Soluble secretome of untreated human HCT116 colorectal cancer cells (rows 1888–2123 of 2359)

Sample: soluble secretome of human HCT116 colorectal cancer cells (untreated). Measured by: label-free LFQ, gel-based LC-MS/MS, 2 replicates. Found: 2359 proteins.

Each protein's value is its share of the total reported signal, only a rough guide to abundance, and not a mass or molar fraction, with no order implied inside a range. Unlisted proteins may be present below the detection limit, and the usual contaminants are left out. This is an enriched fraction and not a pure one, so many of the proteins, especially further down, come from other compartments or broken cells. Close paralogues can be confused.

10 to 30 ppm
- ABCF1 – ATP-binding cassette sub-family F member 1  known location: cytoplasm and nucleus
- ACIN1 – Apoptotic chromatin condensation inducer in the nucleus  known location: nucleus and nucleoplasm
- ARHGAP12 – Rho GTPase-activating protein 12
- ARL2BP – ADP-ribosylation factor-like protein 2-binding protein  known location: cytoplasm and mitochondrion
- ASRGL1 – Isoaspartyl peptidase/L-asparaginase  known location: cytoplasm
- BCLAF1 – Bcl-2-associated transcription factor 1  known location: cytoplasm and nucleus
- BUD31 – Protein BUD31 homolog  known location: nucleus
- C5orf22 – UPF0489 protein C5orf22
- CA11 – Carbonic anhydrase-related protein 11  known location: secreted
- CALD1 – Caldesmon  known location: cytoplasm and cytoskeleton
- CASK – Peripheral plasma membrane protein CASK  known location: nucleus and cytoplasm
- CIAO2B – Cytosolic iron-sulfur assembly component 2B  known location: nucleus and cytoplasm
- CNOT1 – CCR4-NOT transcription complex subunit 1  known location: cytoplasm and p-body
- COX6B1 – Cytochrome c oxidase subunit 6B1  known location: mitochondrion
- CPD – Carboxypeptidase D  known location: cell membrane
- CRELD2 – Protein disulfide isomerase CRELD2  known location: endoplasmic reticulum
- CTNNBL1 – Beta-catenin-like protein 1  known location: nucleus and cytoplasm
- CUL5 – Cullin-5  known location: nucleus
- CWC27 – Spliceosome-associated protein CWC27 homolog  known location: nucleus
- DCBLD1 – Discoidin, CUB and LCCL domain-containing protein 1  known location: membrane
- DDX19A/DDX19B – ATP-dependent RNA helicase DDX19A  known location: cytoplasm and nucleus
- DFFA – DNA fragmentation factor subunit alpha  known location: cytoplasm
- DNAJB4 – DnaJ homolog subfamily B member 4  known location: cytoplasm and cell membrane
- DRAP1 – Dr1-associated corepressor  known location: nucleus
- ECHS1 – Enoyl-CoA hydratase, mitochondrial  known location: mitochondrion
- EFNA3 – Ephrin-A3  known location: cell membrane
- EML3 – Echinoderm microtubule-associated protein-like 3  known location: cytoplasm and cytoskeleton
- EOGT – EGF domain-specific O-linked N-acetylglucosamine transferase  known location: endoplasmic reticulum
- EPN2 – Epsin-2  known location: cytoplasm and cytoplasmic vesicle
- FAM98B – Protein FAM98B  known location: nucleus and cytoplasm
- FAS – Tumor necrosis factor receptor superfamily member 6  known location: cell membrane and membrane raft
- FHL2 – Four and a half LIM domains protein 2  known location: cytoplasm and nucleus
- FLOT1 – Flotillin-1  known location: cell membrane and endosome
- GLCE – D-glucuronyl C5-epimerase  known location: Golgi
- GLIPR2 – Golgi-associated plant pathogenesis-related protein 1  known location: Golgi
- GNPTG – N-acetylglucosamine-1-phosphotransferase subunit gamma  known location: secreted and Golgi
- GYS1/GYS2 – Glycogen [starch] synthase, muscle
- HIKESHI – Protein Hikeshi  known location: cytoplasm and cytosol
- HPCAL1/HPCA/NCALD – Hippocalcin-like protein 1  known location: membrane
- IGF2BP2 – Insulin-like growth factor 2 mRNA-binding protein 2  known location: nucleus and cytoplasm
- INTS14 – Integrator complex subunit 14  known location: nucleus
- LMAN1 – Protein ERGIC-53  known location: endoplasmic reticulum and Golgi
- LRPAP1 – Alpha-2-macroglobulin receptor-associated protein  known location: rough endoplasmic reticulum lumen and endoplasmic reticulum
- MAN2B1 – Lysosomal alpha-mannosidase  known location: lysosome
- MARCKS – Myristoylated alanine-rich C-kinase substrate  known location: cell membrane and cytoplasm
- MED20 – Mediator of RNA polymerase II transcription subunit 20  known location: nucleus
- MGAT2 – Alpha-1,6-mannosyl-glycoprotein 2-beta-N-acetylglucosaminyltransferase  known location: Golgi
- MPI – Mannose-6-phosphate isomerase  known location: cytoplasm
- MYO18A – Unconventional myosin-XVIIIa  known location: Golgi and cytoplasm
- NAGA – Alpha-N-acetylgalactosaminidase  known location: lysosome
- NCDN – Neurochondrin  known location: cytoplasm and cytosol
- NELFA – Negative elongation factor A  known location: nucleus
- NELFB – Negative elongation factor B  known location: nucleus
- NFKB2/REL – Nuclear factor NF-kappa-B p100 subunit  known location: nucleus and cytoplasm
- NT5C2 – Cytosolic purine 5'-nucleotidase  known location: cytoplasm and cytosol
- NUDCD3 – NudC domain-containing protein 3
- NUP93 – Nuclear pore complex protein Nup93  known location: nucleus and nuclear pore complex
- PAAF1 – Proteasomal ATPase-associated factor 1
- PAK1 – Serine/threonine-protein kinase PAK 1  known location: cytoplasm and cell junction
- POP1 – Ribonucleases P/MRP protein subunit POP1  known location: nucleus and nucleolus
- POR – NADPH--cytochrome P450 reductase  known location: endoplasmic reticulum
- PRRC1 – Protein PRRC1  known location: Golgi and cytoplasm
- RAB5B – Ras-related protein Rab-5B  known location: cell membrane and early endosome membrane
- RBM39 – RNA-binding protein 39  known location: nucleus
- RBM4/RBM4B – RNA-binding protein 4  known location: nucleus and nucleolus
- RNF20 – E3 ubiquitin-protein ligase BRE1A  known location: nucleus
- RPP25L – Ribonuclease P protein subunit p25-like protein  known location: nucleus
- RSL1D1 – Ribosomal L1 domain-containing protein 1  known location: nucleus and nucleolus
- SDHA – Succinate dehydrogenase [ubiquinone] flavoprotein subunit, mitochondrial  known location: mitochondrion
- SDSL – Serine dehydratase-like
- SEMA4C – Semaphorin-4C  known location: postsynaptic density membrane and cytoplasmic vesicle
- SEPTIN6 – Septin-6  known location: cytoplasm and cytoskeleton
- SERPINA3 – Alpha-1-antichymotrypsin  known location: secreted
- SH3GL1/SH3GL2 – Endophilin-A2  known location: cytoplasm and early endosome membrane
- SMARCE1 – SWI/SNF-related matrix-associated actin-dependent regulator of chromatin subfamily E member 1  known location: nucleus
- SRSF11 – Serine/arginine-rich splicing factor 11  known location: nucleus
- SUPT4H1 – Transcription elongation factor SPT4  known location: nucleus
- SYNGR2 – Synaptogyrin-2  known location: cytoplasmic vesicle membrane and cytoplasmic vesicle
- TARDBP – TAR DNA-binding protein 43  known location: nucleus and cytoplasm
- TNFRSF21 – Tumor necrosis factor receptor superfamily member 21  known location: cell membrane
- TOMM70 – Mitochondrial import receptor subunit TOM70  known location: mitochondrion
- TP53BP1 – TP53-binding protein 1  known location: nucleus and chromosome
- TRA2A – Transformer-2 protein homolog alpha  known location: nucleus
- TTC17 – Tetratricopeptide repeat protein 17  known location: cytoplasm and cell membrane
- TUBB2B – Tubulin beta-2B chain  known location: cytoplasm and cytoskeleton
- TUBB4A – Tubulin beta-4A chain  known location: cytoplasm and cytoskeleton
- UBE2L6 – Ubiquitin/ISG15-conjugating enzyme E2 L6
- UBR1 – E3 ubiquitin-protein ligase UBR1  known location: cytoplasm and cytosol
- UTP18 – U3 small nucleolar RNA-associated protein 18 homolog  known location: nucleus and nucleolus
- ZFPL1 – Zinc finger protein-like 1  known location: Golgi

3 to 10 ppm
- AAMDC – Mth938 domain-containing protein  known location: cytoplasm
- AAR2 – Protein AAR2 homolog
- ABCF2 – ATP-binding cassette sub-family F member 2
- ABRACL – Costars family protein ABRACL
- ABRAXAS2 – BRISC complex subunit Abraxas 2  known location: cytoplasm and nucleus
- ACOT13 – Acyl-coenzyme A thioesterase 13  known location: cytoplasm and cytosol
- ACTR10 – Actin-related protein 10  known location: cytoplasm and cytoskeleton
- ADPGK – ADP-dependent glucokinase  known location: secreted
- ALAD – Delta-aminolevulinic acid dehydratase  known location: cytoplasm and cytosol
- ANAPC7 – Anaphase-promoting complex subunit 7  known location: cytoplasm and cytoskeleton
- APPL1 – DCC-interacting protein 13-alpha  known location: early endosome membrane and nucleus
- ARID1A – AT-rich interactive domain-containing protein 1A  known location: nucleus
- ARIH2 – E3 ubiquitin-protein ligase ARIH2  known location: nucleus and cytoplasm
- ASH2L – Set1/Ash2 histone methyltransferase complex subunit ASH2  known location: nucleus
- ATF6B – Cyclic AMP-dependent transcription factor ATF-6 beta  known location: endoplasmic reticulum and nucleus
- ATG5 – Autophagy protein 5  known location: cytoplasm and preautophagosomal structure membrane
- BANF1 – Barrier-to-autointegration factor  known location: nucleus and chromosome
- BCAS2 – Pre-mRNA-splicing factor SPF27  known location: nucleus and nucleolus
- C1GALT1C1 – C1GALT1-specific chaperone 1  known location: membrane
- CARNMT1 – Carnosine N-methyltransferase  known location: cytoplasm and cytosol
- CCAR1 – Cell division cycle and apoptosis regulator protein 1  known location: cytoplasm and perinuclear region
- CCDC134 – Coiled-coil domain-containing protein 134  known location: endoplasmic reticulum and secreted
- CCN3 – CCN family member 3  known location: secreted and cytoplasm
- CDH15 – Cadherin-15  known location: cell membrane
- CDK7/DCLK3 – Cyclin-dependent kinase 7  known location: nucleus and cytoplasm
- CDV3 – Protein CDV3 homolog  known location: cytoplasm
- CFD – Complement factor D  known location: secreted
- CHAC2 – Glutathione-specific gamma-glutamylcyclotransferase 2  known location: cytoplasm and cytosol
- CHERP – Calcium homeostasis endoplasmic reticulum protein  known location: cytoplasm and perinuclear region
- CIAO2A – Cytosolic iron-sulfur assembly component 2A  known location: cytoplasm
- CLASP1 – CLIP-associating protein 1  known location: cytoplasm and cytoskeleton
- CLDN4 – Claudin-4  known location: cell junction and tight junction
- CLINT1 – Clathrin interactor 1  known location: cytoplasm and perinuclear region
- CNOT9 – CCR4-NOT transcription complex subunit 9  known location: nucleus and cytoplasm
- COL4A1/COL4A5 – Collagen alpha-1(IV) chain  known location: secreted and extracellular space
- CPSF7 – Cleavage and polyadenylation specificity factor subunit 7  known location: nucleus and cytoplasm
- CR2 – Complement receptor type 2  known location: cell membrane
- CRYM – Ketimine reductase mu-crystallin  known location: cytoplasm
- CSNK2A2 – Casein kinase II subunit alpha'  known location: nucleus and cytoplasm
- CSTF2 – Cleavage stimulation factor subunit 2  known location: nucleus
- DDX47 – Probable ATP-dependent RNA helicase DDX47  known location: nucleus and nucleolus
- DNAJC10 – DnaJ homolog subfamily C member 10  known location: endoplasmic reticulum
- DNAJC7 – DnaJ homolog subfamily C member 7  known location: cytoplasm and nucleus
- DYNLT1 – Dynein light chain Tctex-type 1  known location: Golgi and cytoplasm
- EIPR1 – EARP and GARP complex-interacting protein 1  known location: Golgi
- ELAC2 – Zinc phosphodiesterase ELAC protein 2  known location: mitochondrion and nucleus
- ELP2 – Elongator complex protein 2  known location: cytoplasm and nucleus
- ENOSF1 – Mitochondrial enolase superfamily member 1  known location: mitochondrion
- ENPP1 – Ectonucleotide pyrophosphatase/phosphodiesterase family member 1  known location: cell membrane and basolateral cell membrane
- EXOSC6 – Exosome complex component MTR3  known location: cytoplasm and nucleus
- FAM20B – Glycosaminoglycan xylosylkinase  known location: Golgi
- FAM98A – Protein FAM98A
- FBL – rRNA 2'-O-methyltransferase fibrillarin  known location: nucleus and nucleolus
- FGFBP1 – Fibroblast growth factor-binding protein 1  known location: secreted and extracellular space
- FHIT – Bis(5'-adenosyl)-triphosphatase  known location: cytoplasm and mitochondrion
- FIS1 – Mitochondrial fission 1 protein  known location: mitochondrion and peroxisome
- GALNT12 – Polypeptide N-acetylgalactosaminyltransferase 12  known location: Golgi
- GAN – Gigaxonin  known location: cytoplasm and cytoskeleton
- GAR1 – H/ACA ribonucleoprotein complex subunit 1  known location: nucleus and nucleolus
- GCA – Grancalcin  known location: cytoplasm and cytoplasmic granule membrane
- GOLGB1 – Golgin subfamily B member 1  known location: Golgi
- GOSR1 – Golgi SNAP receptor complex member 1  known location: Golgi
- GUSB – Beta-glucuronidase  known location: lysosome
- HADH – Hydroxyacyl-coenzyme A dehydrogenase, mitochondrial  known location: mitochondrion
- HIBADH – 3-hydroxyisobutyrate dehydrogenase, mitochondrial  known location: mitochondrion
- HMOX2 – Heme oxygenase 2  known location: microsome membrane and endoplasmic reticulum
- HNRNPLL – Heterogeneous nuclear ribonucleoprotein L-like
- HPF1 – Histone PARylation factor 1  known location: chromosome and nucleus
- IARS2 – Isoleucine--tRNA ligase, mitochondrial  known location: mitochondrion
- IFNL2 – Interferon lambda-2  known location: secreted
- IPO11 – Importin-11  known location: cytoplasm and nucleus
- IRF2BPL – Probable E3 ubiquitin-protein ligase IRF2BPL  known location: nucleus
- KCTD5 – BTB/POZ domain-containing protein KCTD5  known location: cytoplasm and cytosol
- LAD1 – Ladinin-1  known location: secreted and extracellular space
- LIMA1 – LIM domain and actin-binding protein 1  known location: cytoplasm and cell junction
- LRP1B – Low-density lipoprotein receptor-related protein 1B  known location: membrane
- LUC7L – Putative RNA-binding protein Luc7-like 1
- MAD1L1 – Mitotic spindle assembly checkpoint protein MAD1  known location: nucleus and chromosome
- MAP1S – Microtubule-associated protein 1S  known location: nucleus and cytoplasm
- MDP1 – Magnesium-dependent phosphatase 1
- ME2 – NAD-dependent malic enzyme, mitochondrial  known location: mitochondrion
- MED18 – Mediator of RNA polymerase II transcription subunit 18  known location: nucleus
- MFAP1 – Microfibrillar-associated protein 1  known location: nucleus
- MGAT4B – Alpha-1,3-mannosyl-glycoprotein 4-beta-N-acetylglucosaminyltransferase B  known location: Golgi
- MIF4GD – MIF4G domain-containing protein  known location: cytoplasm and nucleus
- MMP15 – Matrix metalloproteinase-15  known location: membrane
- MPRIP – Myosin phosphatase Rho-interacting protein  known location: cytoplasm and cytoskeleton
- MVB12A – Multivesicular body subunit 12A  known location: cytoplasm and nucleus
- NAA20 – N-alpha-acetyltransferase 20  known location: cytoplasm and nucleus
- NAXD – ATP-dependent (S)-NAD(P)H-hydrate dehydratase  known location: mitochondrion
- NCSTN – Nicastrin  known location: membrane and cytoplasmic vesicle membrane
- NDRG3 – Protein NDRG3
- NENF – Neudesin  known location: secreted and extracellular space
- NFKB1 – Nuclear factor NF-kappa-B p105 subunit  known location: cytoplasm and nucleus
- NHERF2 – Na(+)/H(+) exchange regulatory cofactor NHE-RF2  known location: endomembrane system and nucleus
- NOL3 – Nucleolar protein 3  known location: nucleus and nucleolus
- NOP10 – H/ACA ribonucleoprotein complex subunit 3  known location: nucleus and nucleolus
- NOP58 – Nucleolar protein 58  known location: nucleus and nucleolus
- NSUN2 – RNA cytosine C(5)-methyltransferase NSUN2  known location: nucleus and nucleolus
- NUDT14 – Uridine diphosphate glucose pyrophosphatase NUDT14  known location: cytoplasm
- OLFML2A – Olfactomedin-like protein 2A  known location: secreted
- OS9 – Protein OS-9  known location: endoplasmic reticulum
- OTUD6B – Deubiquitinase OTUD6B
- PDCD4 – Programmed cell death protein 4  known location: nucleus and cytoplasm
- PDGFB – Platelet-derived growth factor subunit B  known location: secreted
- PDS5A – Sister chromatid cohesion protein PDS5 homolog A  known location: nucleus
- PFKM – ATP-dependent 6-phosphofructokinase, muscle type  known location: cytoplasm
- PLD3 – 5'-3' exonuclease PLD3  known location: endoplasmic reticulum and lysosome
- PM20D2 – Xaa-Arg dipeptidase
- PPM1F – Protein phosphatase 1F
- PRPS2 – Ribose-phosphate pyrophosphokinase 2
- PRSS23 – Serine protease 23  known location: secreted
- PTPN6 – Tyrosine-protein phosphatase non-receptor type 6  known location: cytoplasm and nucleus
- PWP1 – Periodic tryptophan protein 1 homolog  known location: nucleus and nucleolus
- PYCR3 – Pyrroline-5-carboxylate reductase 3  known location: cytoplasm
- QTRT1 – Queuine tRNA-ribosyltransferase catalytic subunit 1  known location: cytoplasm and mitochondrion
- RCN2 – Reticulocalbin-2  known location: endoplasmic reticulum
- RIGI – Antiviral innate immune response receptor RIG-I  known location: cytoplasm and cell projection
- RNMT – mRNA cap guanine-N(7) methyltransferase  known location: nucleus
- RPP40 – Ribonuclease P protein subunit p40  known location: nucleus and nucleolus
- SCPEP1 – Retinoid-inducible serine carboxypeptidase  known location: secreted
- SETD3 – Actin-histidine N-methyltransferase  known location: cytoplasm and nucleus
- SKIC8 – Superkiller complex protein 8  known location: nucleus and cytoplasm
- SLTM – SAFB-like transcription modulator  known location: nucleus
- SMC4 – Structural maintenance of chromosomes protein 4  known location: nucleus and cytoplasm
- SNRPC – U1 small nuclear ribonucleoprotein C  known location: nucleus
- SPG11 – Spatacsin  known location: cytoplasm and cytosol
- SPRYD7 – SPRY domain-containing protein 7
- SRRM2 – Serine/arginine repetitive matrix protein 2  known location: nucleus
- SULF2 – Extracellular sulfatase Sulf-2  known location: endoplasmic reticulum and Golgi
- TGFBR3 – Transforming growth factor beta receptor type 3  known location: cell membrane and secreted
- THOC3 – THO complex subunit 3  known location: nucleus
- TIMM13 – Mitochondrial import inner membrane translocase subunit Tim13  known location: mitochondrion
- TRNT1 – CCA tRNA nucleotidyltransferase 1, mitochondrial  known location: mitochondrion and cytoplasm
- TUBB2A – Tubulin beta-2A chain  known location: cytoplasm and cytoskeleton
- UBE2T – Ubiquitin-conjugating enzyme E2 T  known location: nucleus
- UBE4A – Ubiquitin conjugation factor E4 A  known location: cytoplasm
- ULBP3/ULBP1 – UL16-binding protein 3  known location: cell membrane
- UNC119B/UNC119 – Protein unc-119 homolog B  known location: cell projection and cilium
- VPS26B – Vacuolar protein sorting-associated protein 26B  known location: cytoplasm and membrane
- VWA1 – von Willebrand factor A domain-containing protein 1  known location: secreted and extracellular space
- WASF2 – Actin-binding protein WASF2  known location: cytoplasm and cytoskeleton
- WDR48 – WD repeat-containing protein 48  known location: nucleus and cytoplasm
- WDR89 – WD repeat-containing protein 89
- WTAP – Pre-mRNA-splicing regulator WTAP  known location: nucleus and nucleoplasm
- XPO4 – Exportin-4  known location: cytoplasm and nucleus